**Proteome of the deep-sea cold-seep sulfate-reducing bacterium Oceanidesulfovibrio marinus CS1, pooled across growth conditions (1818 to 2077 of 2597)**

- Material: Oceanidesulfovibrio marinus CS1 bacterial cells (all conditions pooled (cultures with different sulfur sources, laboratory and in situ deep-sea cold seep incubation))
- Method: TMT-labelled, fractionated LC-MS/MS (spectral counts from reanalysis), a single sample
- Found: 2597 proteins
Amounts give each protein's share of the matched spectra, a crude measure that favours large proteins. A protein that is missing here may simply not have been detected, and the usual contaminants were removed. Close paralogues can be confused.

symbol	protein name	abundance (%)
DQK91_08110	Transcriptional regulator	0.013
DQK91_21570	Tetratricopeptide repeat protein	0.013
DQK91_20265	ABC transporter ATP-binding protein	0.013
DQK91_09525	Amidoligase	0.013
prsR	PEP-CTERM-box response regulator transcription factor	0.013
DQK91_14400	LuxR family transcriptional regulator	0.013
DQK91_02095	Motility protein A	0.013
E8L03_03355	Type I-E CRISPR-associated endoribonuclease Cas2	0.013
E8L03_13275	Glycoside hydrolase family 15 protein	0.013
E8L03_14450	PilZ domain-containing protein	0.013
E8L03_15480	Helix-turn-helix transcriptional regulator	0.013
DQK91_08290	ABC transporter ATP-binding protein	0.013
gmk	Guanylate kinase	0.013
DQK91_16920	Serine protease	0.013
DQK91_18065	Cytochrome C	0.013
DQK91_16150	Glycosyltransferase subfamily 4-like N-terminal domain-containing protein	0.013
E8L03_20715	Glycosyl transferase family 1	0.013
queA	S-adenosylmethionine:tRNA ribosyltransferase-isomerase	0.013
E8L03_11420	DUF3987 domain-containing protein	0.013
E8L03_02955	Alpha-D-ribose 1-methylphosphonate 5-triphosphate diphosphatase	0.013
DQK91_00185	5'-deoxynucleotidase	0.013
DQK91_13945	YjbQ family protein	0.013
DQK91_13280	PilZ domain-containing protein	0.013
hisB	Imidazoleglycerol-phosphate dehydratase	0.013
E8L03_09205	DUF3859 domain-containing protein	0.013
htpX	Protease HtpX homolog	0.013
DQK91_07285	Outer-membrane lipoprotein LolB	0.013
DQK91_12635	Flagellar brake protein	0.013
DQK91_15415	Probable membrane transporter protein	0.013
DQK91_17935	HD family phosphohydrolase	0.013
DQK91_19545	ABC transporter permease	0.013
E8L03_17135	Iron-regulated protein	0.013
E8L03_10160	Metallophosphoesterase	0.013
DQK91_00580	Amphi-Trp domain-containing protein	0.013
DQK91_18050	Sigma-54-dependent Fis family transcriptional regulator	0.013
DQK91_12765	histidine kinase	0.013
DQK91_14570	PilZ domain-containing protein	0.013
DQK91_01550	histidine kinase	0.013
mqnC	Cyclic dehypoxanthine futalosine synthase	0.013
DQK91_01700	Molybdopterin oxidoreductase	0.013
DQK91_01060	Hemerythrin	0.013
DQK91_15825	Mechanosensitive ion channel family protein	0.013
E8L03_08070	PAS domain S-box protein	0.013
E8L03_05165	DEAD/DEAH box helicase	0.013
E8L03_04190	Glycosyltransferase family 9 protein	0.013
DQK91_19650	Ferrous iron transporter FeoA-like domain-containing protein	0.013
DQK91_17860	Chemotaxis protein CheW	0.013
DQK91_13970	Precorrin-8X methylmutase	0.013
E8L03_00505	Formyl transferase N-terminal domain-containing protein	0.013
E8L03_02075	Lipoprotein	0.013
DQK91_17575	Putative glutamine transport system permease protein GlnP	0.013
dinB	DNA polymerase IV	0.013
E8L03_05210	Sulfotransferase	0.013
rplP	Large ribosomal subunit protein uL16	0.013
queD	6-carboxy-5,6,7,8-tetrahydropterin synthase	0.013
E8L03_05950	Uncharacterized protein	0.013
DQK91_01790	Uncharacterized protein	0.013
DQK91_12080	Uncharacterized protein	0.013
DQK91_11690	Uncharacterized protein	0.013
DQK91_08225	L-threonylcarbamoyladenylate synthase	0.013
xseB	Exodeoxyribonuclease 7 small subunit	0.013
DQK91_11625	Cytochrome C	0.013
A0A6P1ZEQ0	DUF2188 domain-containing protein	0.013
DQK91_09765	Pyruvate, water dikinase	0.013
rpoZ	DNA-directed RNA polymerase subunit omega	0.013
DQK91_19240	P-II family nitrogen regulator	0.013
E8L03_11605	Cytochrome ubiquinol oxidase subunit I	0.013
DQK91_20565	Polyhydroxyalkanoate synthesis regulator phasin	0.013
DQK91_06330	Inositol-1-monophosphatase	0.013
E8L03_18875	MarR family transcriptional regulator	0.013
E8L03_20605	Uncharacterized protein	0.013
E8L03_13080	Glycosyltransferase	0.013
E8L03_06720	Type II secretion system protein GspE N-terminal domain-containing protein	0.013
E8L03_06150	M23ase beta-sheet core domain-containing protein	0.013
E8L03_06465	HAMP domain-containing protein	0.013
DQK91_03155	HAMP domain-containing protein	0.013
DQK91_09830	Methyltransferase	0.013
DQK91_21060	Radical SAM protein	0.013
E8L03_10590	Carboxymuconolactone decarboxylase family protein	0.013
E8L03_15035	Metallophosphoesterase family protein	0.013
E8L03_11085	Transcriptional regulator	0.013
DQK91_04370	ArsR family transcriptional regulator	0.013
DQK91_21610	Alcohol dehydrogenase	0.013
DQK91_08525	Uncharacterized protein	0.013
E8L03_15345	Uncharacterized protein	0.013
E8L03_11375	Serine/threonine protein kinase	0.013
E8L03_07200	Haloacid dehalogenase-like hydrolase	0.013
DQK91_20180	Exonuclease	0.013
DQK91_19445	YkgJ family cysteine cluster protein	0.013
DQK91_16460	AraC family transcriptional regulator	0.013
DQK91_11900	M23 family metallopeptidase	0.013
purN	Phosphoribosylglycinamide formyltransferase	0.013
hpt	Hypoxanthine phosphoribosyltransferase	0.013
DQK91_09625	GNAT family N-acetyltransferase	0.013
E8L03_20285	Metal ABC transporter permease	0.013
DQK91_08610	Uncharacterized protein	0.013
DQK91_02100	DUF342 domain-containing protein	0.013
DQK91_05105	DNA-binding protein	0.013
rpsI	Small ribosomal subunit protein uS9	0.013
E8L03_03285	Peptidase domain-containing ABC transporter	0.013
folP	Dihydropteroate synthase	0.013
E8L03_05200	Dolichyl-diphosphooligosaccharide--protein glycosyltransferase	0.013
E8L03_08780	Tim44 domain-containing protein	0.013
E8L03_08995	phosphoglycolate phosphatase	0.013
E8L03_19280	Aminotransferase class I/II-fold pyridoxal phosphate-dependent enzyme	0.013
E8L03_20200	Uncharacterized protein	0.013
E8L03_11105	histidine kinase	0.013
DQK91_01355	histidine kinase	0.013
DQK91_15635	Mechanosensitive ion channel	0.013
E8L03_05110	DUF3124 domain-containing protein	0.013
DQK91_06595	Phenylacetate--CoA ligase family protein	0.013
E8L03_19025	DUF4445 domain-containing protein	0.013
DQK91_12880	ParA family protein	0.013
infA	Translation initiation factor IF-1	0.013
fliS	Flagellar export chaperone FliS	0.013
DQK91_01185	YtxH domain-containing protein	0.013
DQK91_19355	Response regulator	0.013
E8L03_14550	Nucleoside 2-deoxyribosyltransferase	0.013
E8L03_16050	Peroxiredoxin	0.013
E8L03_01090	Uncharacterized protein	0.013
fliF	Flagellar M-ring protein	0.013
DQK91_04505	DUF2959 domain-containing protein	0.013
DQK91_19615	Uncharacterized protein	0.013
E8L03_15710	Glycosyltransferase family 4 protein	0.013
DQK91_16925	Na-K-Cl cotransporter	0.013
xth	Exodeoxyribonuclease III	0.013
DQK91_14940	J domain-containing protein	0.013
DQK91_09490	beta-lactamase	0.013
E8L03_20025	Uncharacterized protein	0.013
E8L03_01285	Radical SAM protein	0.013
DQK91_07080	(Fe-S)-binding protein	0.013
DQK91_21575	IMP cyclohydrolase	0.013
DQK91_08025	CoA transferase	0.013
E8L03_17245	LarC family nickel insertion protein	0.013
DQK91_14155	Cupin domain-containing protein	0.013
thiL	Thiamine-monophosphate kinase	0.013
DQK91_15275	Dihydrodipicolinate synthase family protein	0.013
DQK91_09295	Bacteriophage CI repressor N-terminal domain-containing protein	0.013
rpmA	Large ribosomal subunit protein bL27	0.013
livG	ABC transporter ATP-binding protein	0.013
ruvC	Crossover junction endodeoxyribonuclease RuvC	0.013
larA	Nickel-dependent lactate racemase	0.013
E8L03_01295	dTDP-4-dehydrorhamnose reductase	0.013
E8L03_00240	DUF4129 domain-containing protein	0.013
E8L03_02395	Tetratricopeptide repeat protein	0.013
E8L03_03020	Phenylacetate--CoA ligase family protein	0.013
E8L03_09980	Histone deacetylase	0.013
E8L03_10475	TetR/AcrR family transcriptional regulator	0.013
E8L03_00605	Histidine phosphatase family protein	0.013
E8L03_13660	histidine kinase	0.013
rfaD	ADP-L-glycero-D-manno-heptose-6-epimerase	0.013
E8L03_13300	Alpha/beta fold hydrolase	0.013
E8L03_13025	Glucosyl transferase GtrII	0.013
DQK91_04140	GAK system XXXCH domain-containing protein	0.01
DQK91_00255	siroheme decarboxylase	0.01
E8L03_13580	DUF4296 domain-containing protein	0.01
E8L03_15060	ATP-binding cassette domain-containing protein	0.01
E8L03_01975	Class I SAM-dependent methyltransferase	0.01
E8L03_12400	YkgJ family cysteine cluster protein	0.01
E8L03_17150	OmpA-like domain-containing protein	0.01
E8L03_16900	Mechanosensitive ion channel	0.01
DQK91_15620	Peptidyl-prolyl cis-trans isomerase	0.01
DQK91_06455	Aldo/keto reductase	0.01
E8L03_09065	Serine/threonine-protein phosphatase	0.01
sbtM	Selenobiotic family peptide radical SAM maturase	0.01
DQK91_11360	DNA-binding protein	0.01
E8L03_15855	Periplasmic heavy metal sensor	0.01
E8L03_20115	Amino acid ABC transporter permease	0.01
E8L03_01640	GNAT family N-acetyltransferase	0.01
trmH	tRNA (guanosine(18)-2'-O)-methyltransferase	0.01
surE	5'-nucleotidase SurE	0.01
csrA	Translational regulator CsrA	0.01
DQK91_09205	Uncharacterized protein	0.01
E8L03_14400	Cell division protein FtsX	0.01
E8L03_01825	Glycosyltransferase family 2 protein	0.01
DQK91_17530	PilZ domain-containing protein	0.01
DQK91_20845	Integration host factor subunit beta	0.01
DQK91_16220	(2Fe-2S)-binding protein	0.01
DQK91_13380	Indolepyruvate ferredoxin oxidoreductase	0.01
DQK91_06140	DUF3617 family protein	0.01
DQK91_07870	Monovalent cation/H+ antiporter subunit D family protein	0.01
DQK91_04580	Methylated-DNA--protein-cysteine methyltransferase	0.01
E8L03_05105	Uncharacterized protein	0.01
E8L03_13635	Deoxyribodipyrimidine photo-lyase	0.01
plsY	Glycerol-3-phosphate acyltransferase	0.01
DQK91_18200	HD domain-containing protein	0.01
moaA	GTP 3',8-cyclase	0.01
DQK91_16880	DUF1499 domain-containing protein	0.01
DQK91_11635	SAM-dependent methyltransferase	0.01
DQK91_03445	Uncharacterized protein	0.01
E8L03_03155	Cyclophilin-like domain-containing protein	0.01
E8L03_10845	Phosphate/phosphite/phosphonate ABC transporter substrate-binding protein	0.01
E8L03_11295	Uncharacterized protein	0.01
E8L03_20190	protein-tyrosine-phosphatase	0.01
E8L03_18150	Glucokinase	0.01
DQK91_16275	CpsD/CapB family tyrosine-protein kinase	0.01
DQK91_10980	Pyridoxamine 5'-phosphate oxidase family protein	0.01
E8L03_04775	CYTH domain-containing protein	0.01
E8L03_06880	Uncharacterized protein	0.01
DQK91_11535	Methyl-accepting chemotaxis protein	0.01
DQK91_16135	N-acetyltransferase domain-containing protein	0.01
DQK91_15755	M23 family metallopeptidase	0.01
coaD	Phosphopantetheine adenylyltransferase	0.01
smpB	SsrA-binding protein	0.01
DQK91_00450	Acyl-CoA thioesterase	0.01
DQK91_00375	1-acyl-sn-glycerol-3-phosphate acyltransferase	0.01
DQK91_03865	Major royal jelly protein	0.01
E8L03_15680	Class II aldolase/adducin N-terminal domain-containing protein	0.01
DQK91_21300	DNA-binding protein	0.01
DQK91_19895	L-dopachrome isomerase	0.01
DQK91_18495	(Fe-S)-binding protein	0.01
DQK91_14810	Uncharacterized protein	0.01
tatA	Sec-independent protein translocase protein TatA	0.01
DQK91_10565	TVP38/TMEM64 family membrane protein	0.01
DQK91_19910	STAS/SEC14 domain-containing protein	0.01
E8L03_00610	Glycosyltransferase family 4 protein	0.01
E8L03_12250	Uncharacterized protein	0.01
E8L03_11545	Chemotaxis protein CheA	0.01
E8L03_06540	Uncharacterized protein	0.01
DQK91_13935	siroheme decarboxylase	0.01
DQK91_21540	Flagellar assembly protein FliH	0.01
E8L03_11905	Radical SAM protein	0.01
trkA	Trk system potassium uptake protein TrkA	0.01
DQK91_08375	Colanic acid biosynthesis glycosyltransferase WcaL	0.01
DQK91_08595	ATP-binding cassette domain-containing protein	0.01
DQK91_08390	Glycosyl transferase family 28 C-terminal domain-containing protein	0.01
DQK91_09190	Response regulator	0.01
DQK91_21725	Hydrogenase iron-sulfur subunit	0.01
DQK91_12275	Sigma-54-dependent Fis family transcriptional regulator	0.01
DQK91_19190	Altronate hydrolase	0.01
DQK91_13540	Polysaccharide biosynthesis enzyme WcbI domain-containing protein	0.01
DQK91_17480	ArsR family transcriptional regulator	0.01
DQK91_16035	Phosphoribosyltransferase	0.01
DQK91_12720	Methyltransferase type 11	0.01
DQK91_09585	MarR family transcriptional regulator	0.01
DQK91_03945	DUF3795 domain-containing protein	0.01
DQK91_11990	LPP20 lipoprotein	0.01
DQK91_06665	DUF4198 domain-containing protein	0.01
DQK91_00480	LysR family transcriptional regulator	0.01
E8L03_01835	Glycosyltransferase family 2 protein	0.01
E8L03_06325	TlpA family protein disulfide reductase	0.01
E8L03_09435	Amidohydrolase	0.01
E8L03_15005	Type I restriction enzyme HsdR N-terminal domain-containing protein	0.01
E8L03_08990	NAD(P)-dependent oxidoreductase	0.01
E8L03_18215	YcaO domain-containing protein	0.01
E8L03_18385	Cysteine hydrolase	0.01
E8L03_09880	V-type ATP synthase subunit I	0.01
E8L03_19165	MarR family transcriptional regulator	0.01
DQK91_02510	Fis family transcriptional regulator	0.01
DQK91_13800	HD domain-containing protein	0.01
DQK91_10955	FAD-binding PCMH-type domain-containing protein	0.01
DQK91_16845	Methyl-accepting chemotaxis protein	0.01
DQK91_09215	Uncharacterized protein	0.01
E8L03_00945	Gfo/Idh/MocA family oxidoreductase	0.01
DQK91_12440	Polysaccharide chain length determinant protein	0.01
DQK91_16435	IMP dehydrogenase	0.01
DQK91_18185	HDOD domain-containing protein	0.01
E8L03_15300	Helix-turn-helix transcriptional regulator	0.01
E8L03_20170	DUF5667 domain-containing protein	0.01
E8L03_05055	Uncharacterized protein	0.01